== BGLU22 (Beta-glucosidase 22), Arabidopsis thaliana ==

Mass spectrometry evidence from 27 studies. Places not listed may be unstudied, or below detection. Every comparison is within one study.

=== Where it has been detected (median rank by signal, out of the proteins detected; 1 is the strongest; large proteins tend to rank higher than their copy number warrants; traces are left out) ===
* root — #130 of 5700 (6 studies, 24 to 340)
* seedling (Arabidopsis thaliana with Actinacidiphila bryophytorum) — #280 of 2400 (1 study)
* seedling (Arabidopsis thaliana with Actinacidiphila cocklensis) — #410 of 2400 (1 study)
* whole plant — #800 of 4600 (3 studies, 90 to 1500)
* shoot — #1000 of 6000 (3 studies, 380 to 3500)
* seedling — #1100 of 3800 (15 studies, middle half 320 to 1300)

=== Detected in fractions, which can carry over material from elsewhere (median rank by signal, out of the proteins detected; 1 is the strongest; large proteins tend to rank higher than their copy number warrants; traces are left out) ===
* root, plasma membrane — #67 of 4800 (1 study)

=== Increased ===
* jasmonic acid vs control medium [chromatin-enriched fraction of 5-day-old etiolated Arabidopsis thaliana al6 mutant seedling shoots]: quantified only in al6 JA (n=3)
* imbibed (48 h) vs after-ripened seeds, monosomal fraction [seeds of Arabidopsis thaliana accession Col-0]: quantified only in Col IM mono (n=3)
* 150 mM NaCl for 2 days vs untreated, in Col-0 [seedlings of Arabidopsis thaliana Col-0]: 2.6x (n=3)
* nitrogen starvation vs control with nitrogen [Arabidopsis thaliana Col-0 plants]: 5.1x (n=4)
* carbon starvation vs control with carbon, in atg5 knockout [Arabidopsis thaliana plants]: 1.5x (n=4)
* nitrogen starvation vs control with nitrogen, in atg5 knockout [Arabidopsis thaliana plants]: 4.6x (n=4)
* nitrogen starvation vs control with nitrogen, in atg7 knockout [Arabidopsis thaliana plants]: 3.4x (n=4)
* nitrogen starvation vs control with nitrogen, in atg8 nine-gene mutant [Arabidopsis thaliana plants]: 3.4x (n=4)

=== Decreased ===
* var1-1 mutant vs wild type, under cold stress at 12 °C [whole Arabidopsis thaliana plants]: 5.4x (n=3)
* ctu2 mutant vs wild type [shoots of 15-day-old Arabidopsis thaliana seedlings]: 1.7x (n=6)

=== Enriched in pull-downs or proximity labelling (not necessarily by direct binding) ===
* TurboID-YFP-LTI6b pull-down vs untagged rhm1-1 background [streptavidin pull-downs from biotin-treated rhm1-1 mutant seedlings expressing TurboID-YFP-LTI6b vs streptavidin pull-downs from biotin-treated rhm1-1 mutant seedlings without TurboID construct]: quantified only in LTI6b in rhm1-1 (n=3)